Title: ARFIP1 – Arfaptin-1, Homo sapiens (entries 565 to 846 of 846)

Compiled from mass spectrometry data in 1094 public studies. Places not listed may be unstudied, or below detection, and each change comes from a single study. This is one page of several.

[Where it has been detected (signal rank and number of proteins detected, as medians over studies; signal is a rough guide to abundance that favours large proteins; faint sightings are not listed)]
- Kasumi-1 cells [#2600 of 5000 (2 studies, 2100 to 3100)]
- valve interstitial cells [#3200 of 7600 (1 study)]
- AC16 cells [#2900 of 6500 (2 studies, 2500 to 3400)]
- glioblastoma primary cells [#2100 of 3200 (1 study)]
- liver [#2500 of 4900 (14 studies, middle half 2300 to 2800)]
- nasal mucosa [#2300 of 4000 (1 study)]
- metastatic pancreatic ductal adenocarcinoma tumor [#3100 of 7000 (1 study)]
- monocyte-derived mature dendritic cells [#2300 of 3900 (1 study)]
- left atrium [#2700 of 5300 (1 study)]
- PeTa cells [#2200 of 3700 (1 study)]
- skin tumor [#3000 of 6500 (1 study)]
- mammary epithelial and breast cancer cell lines [#2400 of 4300 (1 study)]
- blastocyst [#2800 of 5800 (1 study)]
- femoral artery [#2200 of 3600 (1 study)]
- RPMI-8226 cells [#2900 of 6200 (2 studies, 2600 to 3200)]
- Expi293F cells [#2200 of 3400 (1 study)]
- heart left ventricle [#3100 of 6800 (2 studies, 2600 to 3500)]
- HL-60 cells [#2800 of 5500 (4 studies, 1900 to 3100)]
- HPB-ALL cells [#2100 of 3200 (1 study)]
- T cells [#2000 of 2900 (2 studies, 1900 to 2100)]
- MUTZ-3 cells [#2400 of 4200 (1 study)]
- colon submucosa/wall [#2100 of 3000 (1 study)]
- cardiac organoids [#2700 of 5100 (2 studies, 2200 to 3200)]
- ALL-SIL cells [#2200 of 3300 (1 study)]
- AML blasts [#2900 of 5800 (2 studies, 2600 to 3100)]
- A2780 cells [#3300 of 7600 (2 studies, 2800 to 3800)]
- SIG-M5 cells [#2900 of 5800 (1 study)]
- PLB-985 cells [#2900 of 5900 (1 study)]
- P12-ICHIKAWA cells [#2200 of 3300 (1 study)]
- vertebra bone marrow [#2800 of 5400 (1 study)]
- iPSC-derived midbrain progenitor cells [#3100 of 6700 (1 study)]
- temporal cortex [#2700 of 4800 (2 studies, 2000 to 3300)]
- KURAMOCHI cells [#2800 of 5100 (1 study)]
- HepAD38 cells [#2600 of 4400 (1 study)]
- JHOC-5 cells [#3200 of 6900 (2 studies, 3100 to 3400)]
- RS4;11 cells [#3000 of 5800 (1 study)]
- cerebral cortex [#2900 of 5600 (3 studies, 2700 to 3600)]
- HFF cells infected with parasites (Toxoplasma gondii with Homo sapiens) [#2500 of 4000 (1 study)]
- skull bone marrow [#2600 of 4300 (1 study)]
- OCI-Ly1 cells [#3500 of 7900 (1 study)]
- KBM-7 cells [#3400 of 7500 (1 study)]
- imBMEP-A cells [#2300 of 3500 (1 study)]
- WaGa cells (Homo sapiens with Merkel cell polyomavirus) [#2500 of 4200 (1 study)]
- CD8+ CAR-T cells [#3200 of 6400 (1 study)]
- occipital artery [#2600 of 4200 (1 study)]
- C-28/I2 cells [#2500 of 3800 (1 study)]
- SK-N-BE(2) cells [#3200 of 6600 (2 studies, 2700 to 3800)]
- iPSC-derived dopaminergic neurons [#3700 of 8800 (1 study)]
- iPSC-derived neuronal cells [#3500 of 7600 (1 study)]
- double-positive cells [#3100 of 5800 (1 study)]
- THP-1 macrophages (Homo sapiens with Vaccinia virus) [#3400 of 7200 (1 study)]
- QBI-293 cells [#3400 of 7000 (1 study)]
- hepatocytes [#2800 of 4800 (2 studies, 2400 to 3200)]
- pheochromocytoma cells [#2400 of 3600 (1 study)]
- Hs 578T cells [#3100 of 5800 (1 study)]
- iPSC-derived endothelial cells [#3300 of 6700 (1 study)]
- U2OS cells [#3400 of 7000 (10 studies, middle half 3000 to 3700)]
- OCI-AML5 cells [#3100 of 5900 (1 study)]
- oral squamous cell carcinoma [#2800 of 4600 (1 study)]
- naive T cells [#3000 of 5400 (1 study)]
- SKM-1 cells [#3200 of 6000 (1 study)]
- monocyte-derived mature dendritic cells (Homo sapiens with Human alphaherpesvirus 1) [#2600 of 3900 (1 study)]
- CaOV3 cells [#2900 of 5000 (1 study)]
- KG-1 cells [#3200 of 6000 (1 study)]
- dermal microvascular endothelial cells [#3400 of 6700 (2 studies, 3300 to 3400)]
- mature monocyte-derived dendritic cells (Homo sapiens with human herpesvirus 1) [#2500 of 3800 (1 study)]
- IGROV1 cells [#3000 of 5200 (1 study)]
- NCI-H2030 cells [#3100 of 5600 (2 studies, 2600 to 3700)]
- SiHa cells (Homo sapiens with Human papillomavirus type 16) [#2600 of 3900 (1 study)]
- endometrium [#2700 of 4000 (1 study)]
- placenta barrier model [#3600 of 7000 (1 study)]
- primary hepatocytes [#3100 of 5400 (2 studies, 2800 to 3500)]
- SW1990 cells [#3600 of 7000 (1 study)]
- LGG275 astrocytoma cells [#3100 of 5300 (1 study)]
- anterior lens capsule [#3200 of 5500 (1 study)]
- hippocampus [#2800 of 4200 (1 study)]
- CD4+CCR6+ T cells [#3100 of 5000 (1 study)]
- KM12 cells [#3200 of 5500 (2 studies, 2000 to 4400)]
- peripheral blood leukemia cells [#3300 of 5600 (3 studies, 3200 to 3700)]
- PEO1 cells [#3500 of 6300 (1 study)]
- CD4+ CAR-T cells [#3100 of 5100 (1 study)]
- JJN-3 cells [#4000 of 8400 (1 study)]
- proximal tubular epithelial cells [#3600 of 6400 (1 study)]
- bladder cancer cell lines [#3100 of 4900 (1 study)]
- Ewing sarcoma xenograft tumors (Homo sapiens with Mus musculus) [#3400 of 5600 (1 study)]
- brain [#3200 of 5100 (3 studies, 2300 to 3300)]
- ERα-CALUX cells [#3100 of 4700 (1 study)]
- neurons [#3500 of 5800 (1 study)]
- DU145 cells [#3600 of 6200 (2 studies, 3500 to 3700)]
- peripheral blood AML blasts [#3400 of 5500 (1 study)]
- left ventricle [#3600 of 6200 (3 studies, 2500 to 4500)]
- Burkitt lymphoma tumor [#3200 of 4900 (1 study)]
- iPSC-derived cardioids [#3100 of 4600 (1 study)]
- KG-1a cells [#3600 of 6000 (1 study)]
- OVSAHO cells [#3300 of 5000 (1 study)]
- OV231 cells [#4000 of 7200 (1 study)]
- myocardium [#3700 of 6000 (1 study)]
- pleura [#3600 of 5500 (1 study)]
- D283 Med cells [#4700 of 9600 (1 study)]
- iPSC-derived neurons [#4400 of 7500 (4 studies, 1400 to 5400)]

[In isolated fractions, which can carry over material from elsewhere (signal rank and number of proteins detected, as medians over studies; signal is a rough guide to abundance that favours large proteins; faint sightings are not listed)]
- NCI-H358 cells in decellularized lung scaffold, extracellular matrix extract (Homo sapiens with Rattus norvegicus) [#280 of 3000 (1 study)]
- ARPE-19 cells, extracellular vesicles [#420 of 1700 (1 study)]
- ARPE-19 cells, late endosomes [#500 of 2400 (1 study)]
- brain microvascular endothelial cells, extracellular vesicles [#570 of 2900 (1 study)]
- ARPE-19 cells, early endosomes [#640 of 2600 (1 study)]
- fibroblasts, cytosol [#1100 of 6100 (1 study)]
- fibroblasts, cytosol (Homo sapiens with Murine respirovirus) [#1100 of 5900 (1 study)]
- Huh7 cells, cytoplasm [#1200 of 5700 (1 study)]
- LNCaP cells, extracellular vesicles [#970 of 3800 (1 study)]
- MDA-MB-231 cells, membranes [#1100 of 4300 (1 study)]
- colorectal cancer organoids, culture medium [#1100 of 3700 (1 study)]
- IMR-90 cells, soluble fraction [#1500 of 7100 (1 study)]
- fibroblasts, organelles (Homo sapiens with Murine respirovirus) [#1700 of 6700 (1 study)]
- fibroblasts, organelles [#1800 of 6700 (1 study)]
- engineered vascular tissue, soluble extract [#2200 of 8100 (1 study)]

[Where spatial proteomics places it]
- cytosol (UniProt gives Golgi) [U2OS cells, NCI-H2009 cells, NCI-H727 cells, SGBS adipocytes, SGBS preadipocytes]

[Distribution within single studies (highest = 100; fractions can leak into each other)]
- autonomic ganglia cancer cell lines 100, prostate cancer cell lines 76, large intestine cancer cell lines 73, stomach cancer cell lines 67, down to thyroid cancer cells 41
- BT-20 cells 100, HCC1419 cells 95, HCC38 cells 64, T47D cells 61, down to MDA-MB-157 cells 47
- HCC1937 cells 100, MDA-MB-453 cells 64, SUM185PE cells 55, HCC1599 cells 52, down to HCC2157 cells 23
- hepatic stellate cells 100, liver sinusoidal endothelial cells 63, Kupffer cells 57, hepatocytes 14
- HT-29 cells 100, induced pluripotent stem cells 72, RKO cells 42
- ML-2 cells 100, Mono-Mac-6 cells 95, OCI-AML3 cells 92, SET-2 cells 87, down to ME-1 cells 20
- Kasumi-10 cells 100, COG-LL-355h cells 91, TANOUE cells 76, ALL-PO cells 71, down to A3 cells 12
- SU.86.86 cells 100, TT cells 88, KYSE-270 cells 29, COR-L24 cells 28
- fractions of trophectoderm stem cells: whole 100, extracellular vesicles 41
- SK-N-AS cells 100, HEK293T cells 39, Jurkat cells 36, CAL-33 cells 19
- HCT116 cells 100, RPE1 cells 90, HEK293T cells 76, U2OS cells 36
- HLE cells 100, SNU-387 cells 93, HLF cells 90, PH5CH hepatocytes 83, down to HuH-1 cells 42
- MCF7 cells 100, SK-MEL-2 cells 96, A431 cells 87, SK-MEL-147 cells 75, down to NCI-H2030 cells 31
- HPAC cells 100, AsPC-1 cells 68, MIA PaCa-2 cells 46, Panc 10.05 cells 43, down to SW1990 cells 22
- A549 cells 100, GAMG cells 50, LNCaP cells 35, HepG2 cells 23, down to U2OS cells 8
- HLE cells 100, SNU-387 cells 93, HLF cells 89, PH5CM-LTb1 cells 86, down to HuH-1 cells 42
- NCI-H1437 cells culture medium 100, NCI-H1975 cells culture medium 78, NCI-H23 cells culture medium 41
- NIH:OVCAR-3 cells 100, KURAMOCHI cells 71, SK-OV-3 cells 68, CaOV3 cells 62, down to ES-2 cells 38
- fractions of neural stem cells: cytosol 100, whole 88, nucleus 20
- fractions of HEK293T cells: whole 100, microsomes 69, SEC61b-positive ER membrane vesicles 42

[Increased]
- chromatin fraction of human BLaER1 cells | 24 h after induction vs uninduced, both DMSO vehicle | 1.9x (n=3)
- human BT-549 breast cancer cells vs human MCF-10A breast epithelial cells | BT-549 triple-negative breast cancer cells vs non-tumorigenic MCF-10A cells | 1.6x (n=9)
- human Calu-3 cells | SARS-CoV-2 infection (24 h) vs mock | 1.5x (n=3)
- human CD4+ T cells infected in vitro with wild-type HIV-1 | tazemetostat vs DMSO, wild-type HIV-1 infection | 1.6x (n=6)
- esophageal biopsies from humans | Barrett's esophagus vs normal esophagus | 1.7x (n=5)
- microdissected parenchymal regions of pancreas from pancreatic ductal adenocarcinoma patients | neoplastic parenchyma vs histologically healthy acinar parenchyma | 1.9x (n=9)
- patient-derived GNS166 glioma stem cells | 5 µM DDI199 (48 h) vs untreated | 3.7x (n=3)
- patient-derived GNS166 glioma stem cells cultured as adherent neural stem cell cultures | 5 µM FRB44 vs untreated | 1.8x (n=4)
- patient-derived GNS166 glioma stem cells cultured as adherent neural stem cell cultures | 5 µM FRB56 vs untreated | 2.2x (n=4)
- human H9 embryonic stem cell-derived induced neurons at day 20 of differentiation | ATG12 knockout vs wild type | 1.5x (n=4)
- intestinal biopsies (ileum or colon) from newly diagnosed, treatment-naive patients and healthy controls | Crohn's disease vs healthy control | 1.8x (n=67)
- human Ff-I01 iPSCs differentiated into hepatocyte-like cells in 2D culture | day 17 of differentiation vs day 0 iPSCs | 1.4x (n=2)
- human K029A melanoma cells | chronic BRAF-inhibitor resistant vs parental, both DMSO-treated | 1.7x (n=3)
- liver tissue from patients with hepatocellular carcinoma | hepatocellular carcinoma tumor vs adjacent non-tumor tissue | 1.7x (n=124)
- human LNCaP cells grown in charcoal-stripped serum medium | 10 nM R1881 vs ethanol vehicle | 2.4x (n=3)
- human MCF10A cells | TGF-β1 (10 days) vs untreated | 1.3x (n=2)
- human MCF-7 breast cancer cells | FGF2 (24 h) vs control | 1.5x (n=3)
- human MDA-MB-231 breast cancer cells vs human MCF-10A breast epithelial cells | MDA-MB-231 triple-negative breast cancer cells vs non-tumorigenic MCF-10A cells | 4.2x (n=9)
- human MHH-ES-1 Ewing sarcoma cells with doxycycline-inducible EWSR1-FLI1 shRNA | doxycycline-induced EWSR1-FLI1 knockdown vs untreated | 1.7x (n=3)
- monocyte-derived myeloid cells from healthy human blood donors | CAF-induced MDSC vs immature dendritic cells | 1.8x (n=3)
- hSYN1::dTomato-positive cells FACS-sorted from telencephalic organoids grown from human H9 dual reporter stem cells | day 120 vs day 40 in hSYN1::dTomato+ neurons | 1.3x (n=3)
- human PaTu-8902 pancreatic cancer cells | 5 uM brequinar (7 days) vs DMSO | 1.4x (n=3)
- human U251 glioblastoma cells under continuous temozolomide treatment | temozolomide for 6 days vs untreated | 1.6x (n=5)

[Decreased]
- ascending colon biopsies from pediatric patients | Crohn's disease affected area vs control | 1.7x (n=32)
- primary B cells isolated from human peripheral blood and cultured | EBV infection (4 days) vs uninfected | 1.8x (n=3)
- primary B cells isolated from human peripheral blood and cultured | EBV infection (7 days) vs uninfected | 1.8x (n=3)
- primary B cells isolated from human peripheral blood and cultured | EBV infection (14 days) vs uninfected | 2x (n=3)
- primary B cells isolated from human peripheral blood and cultured | EBV infection (28 days) vs uninfected | 2.2x (n=3)
- human bone marrow-derived mesenchymal stromal cells expanded in culture | adipogenic differentiation (14 days) vs undifferentiated | 2.3x (n=5)
- human cerebral organoids derived from stem cells | day 120 vs day 0 of differentiation | 1.4x (n=4)
- 10-week cortical organoids differentiated from human induced pluripotent stem cells vs human induced pluripotent stem cells (UCLiOO017-A-1 line) | cortical organoids (IDMA medium) vs undifferentiated iPSCs | 14x (n=3)
- 10-week cortical organoids differentiated from human induced pluripotent stem cells vs human induced pluripotent stem cells (UCLiOO017-A-1 line) | cortical organoids (BrainPhys medium) vs undifferentiated iPSCs | 25x (n=3)
- human neural stem cells differentiated in culture for 14 days vs human neural stem cells in culture | 14 days of differentiation (PBS) vs undifferentiated | 1.6x (n=3)
- embryoid bodies differentiated from human hi12 iPSCs vs human hi12 induced pluripotent stem cells | embryoid bodies vs iPSCs | 1.6x (n=3)
- laser-microdissected epithelial cells from human fallopian tube lesions and high-grade serous carcinoma | invasive carcinoma vs FOXJ1-negative epithelium | 1.6x (n=6)
- human HCT116 colorectal cancer cells | CSC-enriched spheroids in serum-free 3D culture vs adherent parental cells in serum-containing medium | 2.3x (n=3)
- human induced pluripotent stem cells undergoing hepatogenic differentiation | day 12 of HC3X differentiation vs day 0 undifferentiated | 1.7x (n=4)
- human induced pluripotent stem cells undergoing hepatogenic differentiation | day 20 of HC3X differentiation vs day 0 undifferentiated | 1.7x (n=4)
- human hiPSC-derived Ngn2-induced neurons vs human hiPSCs | Ngn2-induced neurons (18 days) vs hiPSCs | 3.5x (n=2)
- H9 human embryonic stem cells differentiating into induced neurons by NGN2 induction | day 2 vs day 0 of neuronal differentiation | 2.2x (n=2)
- H9 human embryonic stem cells differentiating into induced neurons by NGN2 induction | day 4 vs day 0 of neuronal differentiation | 4.4x (n=2)
- H9 human embryonic stem cells differentiating into induced neurons by NGN2 induction | day 6 vs day 0 of neuronal differentiation | 7.2x (n=2)
- H9 human embryonic stem cells differentiating into induced neurons by NGN2 induction | day 8 vs day 0 of neuronal differentiation | 8.4x (n=2); this study has 2 more such comparisons
- human iPSC-derived NGN2-induced glial-free excitatory neurons (igNeurons) differentiated from iPSCs | 9 days of differentiation vs undifferentiated iPSCs | 4.4x (n=3)
- human iPSC-derived NGN2-induced glial-free excitatory neurons (igNeurons) differentiated from iPSCs | day 40 neurons vs undifferentiated iPSCs | 6.6x (n=3)
- human iPSC-derived cells carrying doxycycline-inducible NGN2, cultured feeder-free | day 7 of neuronal induction vs undifferentiated iPSCs | 2.1x (n=3)
- human iPSC-derived cells carrying doxycycline-inducible NGN2, cultured feeder-free | day 14 of neuronal induction vs undifferentiated iPSCs | 2.2x (n=3)
- human KOLF2.1J iPSCs differentiated into neurons in culture | day 3 of neuronal differentiation vs undifferentiated iPSCs | 1.7x (n=5)
- human KOLF2.1J iPSCs differentiated into neurons in culture | day 7 of neuronal differentiation vs undifferentiated iPSCs | 2.8x (n=5)
- human KOLF2.1J iPSCs differentiated into neurons in culture | day 10 of neuronal differentiation vs undifferentiated iPSCs | 2.8x (n=5)
- human KOLF2.1J iPSCs differentiated into neurons in culture | day 14 of neuronal differentiation vs undifferentiated iPSCs | 4.3x (n=5); this study has 2 more such comparisons
- human NGN3-inducible iPSC-derived neurons (NGN3m line) differentiated in culture | day 5 vs day 0 of doxycycline-induced NGN3 differentiation | 2.1x (n=3)
- human NGN3-inducible iPSC-derived neurons (NGN3m line) differentiated in culture | day 5 vs day 3 of doxycycline-induced NGN3 differentiation | 1.5x (n=3)
- human Ff-I01 iPSCs differentiated into hepatocyte-like cells in 2D culture | day 13 of differentiation vs day 0 iPSCs | 1.3x (n=3)
- early-stage non-small cell lung cancer tumours | squamous cell carcinoma vs adenocarcinoma | 1.5x (n=32)
- early-stage non-small cell lung cancer tumours | large cell neuroendocrine carcinoma vs adenocarcinoma | 1.8x (n=10)
- primary non-small cell lung tumours from patients | squamous cell carcinoma vs adenocarcinoma | 1.6x (n=24)
- primary human myotubes differentiated in culture from skeletal muscle myoblasts in serum-free medium | day 10 vs day 1 of differentiation, with IGF1 | 1.7x (n=4)
- human PC3 prostate cancer cells vs human RWPE-1 benign prostate epithelial cells | PC3 prostate cancer cells vs benign RWPE-1 cells, both in MEM | 1.6x (n=3)
- human ReNcell neural stem cells differentiated into neurons | day 8 vs day 0 of neuronal induction, 2D culture | 1.4x (n=2)
- human ReNcell neural stem cells differentiated into neurons | day 18 vs day 0 of neuronal induction, 2D culture | 1.4x (n=2)
- human ReNcell neural stem cells differentiated into neurons | day 8 vs day 0 of neuronal induction, 3D culture | 1.4x (n=2)
- human ReNcell neural stem cells differentiated into neurons | day 18 vs day 0 of neuronal induction, 3D culture | 1.4x (n=2)
- human SH-SY5Y neuroblastoma cells | retinoic acid in 10% FBS for 6 days vs undifferentiated | 1.6x (n=3)
- patient-derived SU-DIPGXIII diffuse midline glioma cells | FB23-2 (8 µM, 24 h) vs DMSO | quantified only in DMSO control (n=3)
- human SW620 colorectal cancer cells | oxaliplatin vs untreated, both with OGT knockdown | 2.1x (n=3)
- in vitro stimulated primary human T cells | chronic vs acute stimulation at day 6 | 2.8x (n=3)
- formalin-fixed paraffin-embedded testis biopsies from men with azoospermia | Sertoli cell only syndrome vs obstructive azoospermia with normal spermatogenesis | 1.6x (n=9)

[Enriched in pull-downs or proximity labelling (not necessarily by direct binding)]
- streptavidin pull-downs from human 16HBE bronchial epithelial cells | CAR-BirA BioID vs control construct | quantified only in CAR-BirA (n=4)
- streptavidin pull-downs from human A2780 ovarian cancer cells expressing mycBirA* | mycBirA*-Rab11a vs mycBirA* alone | quantified only in Rab11a (n=4)
- streptavidin pull-downs from human A2780 ovarian cancer cells expressing mycBirA* | mycBirA*-Rab25 vs mycBirA* alone | quantified only in Rab25 (n=4)
- BirA*-FLAG bait BioID streptavidin pull-downs from human Flp-In T-REx 293 cells | Kir2.1 Δ314-315 mutant BioID vs transmembrane control BioID | 3.2x (n=3)
- streptavidin pull-downs from human HEK293 cells | BirA*Flag-tLT330 pull-down vs BirA*Flag alone | 2.6x (n=3)
- APEX2 proximity-labelling streptavidin pull-downs from human HEK293 Flp-In T-REx cells | APEX2-ULK1 vs APEX2 alone, both with non-targeting siRNA | 3.8x (n=3)
- anti-FLAG pull-downs from mitochondria of human HEK293T cells | TOMM22-FLAG pull-down vs empty vector pull-down, both after tBu-PhoX crosslinking | quantified only in TOMM22-FLAG crosslinked (n=5)
- probe-labelled protein enrichments from human HEK293T cells | N3pSof probe (200 µM) vs DMSO | 2.6x (n=4)
- streptavidin pull-downs of biotinylated proteins from human Jurkat T cells | Kv1.3-TurboID fusion pull-down vs non-TurboID control pull-down | quantified only in Kv1.3-TurboID (n=3)
- anti-FLAG pull-downs from human MDA-MB-231 cells | Flag-UBL3 pull-down vs Flag-UBL3 C113/114A mutant pull-down | quantified only in Flag-UBL3 (n=3)
- streptavidin pull-downs from a human pancreatic cell line (KP4, Suit-2 or h6c7) expressing BirA* constructs | BirA*-KRasG12V pull-down vs BirA* alone, cells on plastic dishes | quantified only in KRas plastic (n=3)
- GFP-Trap pull-downs from transfected human RPE-1 cells | LAMTOR1-GFP pull-down vs GFP alone, in USP32 wild-type cells | 3.2x (n=3)
- APEX2 proximity-labelling streptavidin pull-downs from human U2OS Flp-In T-REx cells expressing mitochondria-anchored FRB-FIS1 | APEX2-ULK1 wild type vs APEX2 alone, both tethered to mitochondria | 3.9x (n=3)

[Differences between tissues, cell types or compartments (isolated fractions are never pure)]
- Homo sapiens HEK293F cells | nuclear fraction vs cytoplasmic fraction | 3.8x lower (n=4)
- human HEK293T cells expressing cleavable epitope-tagged REEP5 | microsomes vs cell lysate | 1.3x lower (n=3)
- human HEK293T cells expressing cleavable epitope-tagged SEC61b | microsomes vs cell lysate | 1.5x lower (n=3)
- Homo sapiens | hepatic stellate cells vs hepatocytes | 7.5x higher (n=3)
- Homo sapiens | HepG2 cells vs PH5CH hepatocytes | 1.6x lower (n=3)
- Homo sapiens | hiPS cells vs HEK293 cells, both carrying inducible KRAB-dCas9 | 2.9x higher (n=3)
- Homo sapiens | KURAMOCHI vs OVSAHO cells | 1.5x higher (n=6)
- Homo sapiens | liver sinusoidal endothelial cells vs hepatocytes | 4.6x higher (n=3)
- Homo sapiens | MCF-7 vs HEK293 cells | 3.5x higher (n=3)
- human neural stem cells | nucleus vs whole cell input | 3.8x lower (n=4)
- human neural stem cells | nucleus vs cytosol | 4.8x lower (n=4)
- Homo sapiens | hSYN1::dTomato+ neurons vs SOX2::EGFP+ progenitors at day 40 | 1.8x lower (n=3)
- Homo sapiens | hSYN1::dTomato+ neurons vs SOX2::EGFP+ progenitors at day 60 | 1.5x lower (n=3)
- Homo sapiens | hSYN1::dTomato+ neurons vs SOX2::EGFP+ progenitors at day 90 | 1.3x lower (n=3)
- Homo sapiens | stroma vs tumor epithelium | 3.1x lower (n=15)
- Homo sapiens | RKO cells vs iPSCs | 1.7x lower (n=3)
- Homo sapiens trophectoderm stem cells | extracellular vesicles vs whole cell lysate | 2.2x lower (n=6)

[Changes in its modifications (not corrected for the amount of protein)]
- K130 acetylation (P53367): human HAP1 cells | HDAC3 knockout with catalytically inactive HDAC3 vs wild type | 1.6x lower (n=3)
- S108 phosphorylation (P53367): human cardiac myocytes (HCM) in culture | 10% serum (10 min) vs untreated | 3.4x higher (n=4)
- S108 phosphorylation (P53367): human ML-1 cells | 10% serum (10 min) vs untreated | 2.4x higher (n=4)
- S132 phosphorylation (P53367): human 5637 bladder cancer cells | hypoxia and glucose deprivation vs normoxia and glucose-replete | 4x lower (n=3)
- S132 phosphorylation (P53367): human BL-2 Burkitt lymphoma cells | 30 min anti-IgM stimulation vs unstimulated, both with DMSO solvent | 1.3x higher (n=2)
- S132 phosphorylation (P53367): human cardiac myocytes (HCM) in culture | 10% serum (10 min) vs untreated | 2.9x higher (n=4)
- S132 phosphorylation (P53367): human D425 medulloblastoma cells | Prostetin (250 nM, 1 h) vs DMSO, both stimulated with bFGF | 1.6x lower (n=3)
- S132 phosphorylation (P53367): human DLD-1 cells | 10% serum (10 min) vs untreated | 1.6x higher (n=4)
- S132 phosphorylation (P53367): human Jurkat T cells | activation for 15 min vs unstimulated | 2.4x higher (n=3)
- S132 phosphorylation (P53367): human Jurkat T cells | activation for 6 h vs unstimulated | 1.8x higher (n=3)
- S132 phosphorylation (P53367): human Jurkat T cells | activation for 18 h vs unstimulated | 2.7x higher (n=3)
- S132 phosphorylation (P53367): human ML-1 cells | 10% serum (10 min) vs untreated | 3.8x higher (n=4)
- S132 phosphorylation (P53367): human retinal pigment epithelial cells | okadaic acid vs untreated | 2.9x higher (n=3)
- S132 phosphorylation (P53367): human RPE1 epithelial cells | DYRK1B-SFB overexpression (doxycycline, 36 h) vs DYRK1B control line | 1.3x lower (n=2)
- S132 phosphorylation (P53367): differentiated human SGBS adipocytes at day 12 | 2 µM rosiglitazone vs solvent control | 1.8x higher (n=4)
- S132 phosphorylation (P53367): human skin-derived mast cells cultured from skin | SCF (8 min) vs untreated | 7.1x higher (n=3)
- S132 phosphorylation (P53367): human pluripotent stem cells differentiating into cerebral organoids | 4 days vs 0 min of differentiation | 1.6x higher (n=4)
- S132 phosphorylation (P53367): human U2OS osteosarcoma cells | ionizing irradiation vs untreated, urea lysis | 2.2x lower (n=3)
- S36 phosphorylation (P53367): human cardiac myocytes (HCM) in culture | 10% serum (10 min) vs untreated | 2.2x higher (n=4)
- S36 phosphorylation (P53367): human DLD-1 cells | 10% serum (10 min) vs untreated | 3.4x higher (n=4)
- S36 phosphorylation (P53367): human HaCaT cells | 10% serum (10 min) vs untreated | 22x higher (n=4)
- S36 phosphorylation (P53367): human ML-1 cells | 10% serum (10 min) vs untreated | 5.4x higher (n=4)
- S36 phosphorylation (P53367): human skin-derived mast cells cultured from skin | SCF (8 min) vs untreated | 1.5x lower (n=3)
- S36 phosphorylation (P53367): human SW-480 colorectal adenocarcinoma cells | LB-100 (4 µM, 12 h) vs untreated | 1.7x higher (n=4)
- S368 phosphorylation (P53367): human retinal pigment epithelial cells | okadaic acid vs untreated | 2.3x higher (n=3)
- S39 phosphorylation (P53367): human HaCaT cells | 10% serum (10 min) vs untreated | 3.5x higher (n=4)
- S39 phosphorylation (P53367): human Jurkat T cells | activation for 6 h vs unstimulated | 3x lower (n=3)
- S39 phosphorylation (P53367): human OVCAR5 ovarian cancer cells | cisplatin for 24 h vs untreated, V5 control cells | 3.6x lower (n=4)
- S39 phosphorylation (P53367): human OVCAR5 ovarian cancer cells | cisplatin for 24 h vs untreated, V5-CT45 cells | 5.3x lower (n=4)
- S44 phosphorylation (P53367): human cardiac myocytes (HCM) in culture | 10% serum (10 min) vs untreated | 6.4x lower (n=4)
- S5 phosphorylation (P53367): human HMEC-1 microvascular endothelial cells | calcium ionophore-derived EVs (30 min) vs PBS | 1.5x lower (n=3)
- S5 phosphorylation (P53367): human RPE1 epithelial cells | DYRK1B-SFB overexpression (doxycycline, 36 h) vs DYRK1B control line | 1.5x lower (n=2)
- S69 phosphorylation (P53367): human cardiac myocytes (HCM) in culture | 10% serum (10 min) vs untreated | 31x lower (n=4)
- S69 phosphorylation (P53367): human HaCaT cells | 10% serum (10 min) vs untreated | 16x lower (n=4)
- S76 phosphorylation (P53367): human ML-1 cells | 10% serum (10 min) vs untreated | 100x higher (n=4)
- S79 phosphorylation (P53367): human cardiac myocytes (HCM) in culture | 10% serum (10 min) vs untreated | 2.2x higher (n=4)
- S79 phosphorylation (P53367): human skin-derived mast cells cultured from skin | SCF (8 min) vs untreated | 5.5x higher (n=3)
- S79 phosphorylation (P53367): human skin-derived mast cells cultured from skin | SCF (30 min) vs untreated | 8.9x higher (n=3)
- S79 phosphorylation (P53367): human skin-derived mast cells cultured from foreskin tissue | SCF (8 min) vs untreated | 5.5x higher (n=3)
- S79 phosphorylation (P53367): human skin-derived mast cells cultured from foreskin tissue | SCF (30 min) vs untreated | 8.9x higher (n=3)
- S93 phosphorylation (P53367): human ML-1 cells | 10% serum (10 min) vs untreated | 1.8x higher (n=4)
- T361 phosphorylation (P53367): human BT-474 cells | 10% serum (10 min) vs untreated | 5.8x higher (n=4)
- T361 phosphorylation (P53367): human cardiac myocytes (HCM) in culture | 10% serum (10 min) vs untreated | 7.2x higher (n=4)
- T361 phosphorylation (P53367): human D425 medulloblastoma cells | bFGF (50 ng/ml, 5 min) vs PBS, both with DMSO pretreatment | 2x higher (n=3)
- T361 phosphorylation (P53367): human D425 medulloblastoma cells | bFGF (50 ng/ml, 5 min) vs PBS, both with Prostetin pretreatment | 1.9x higher (n=3)
- T361 phosphorylation (P53367): human DLD-1 cells | 10% serum (10 min) vs untreated | 20x higher (n=4)
- T361 phosphorylation (P53367): human ML-1 cells | 10% serum (10 min) vs untreated | 4.2x higher (n=4)
- T361 phosphorylation (P53367): human skin-derived mast cells cultured from skin | SCF (8 min) vs untreated | quantified only in SCF 8 min (n=3)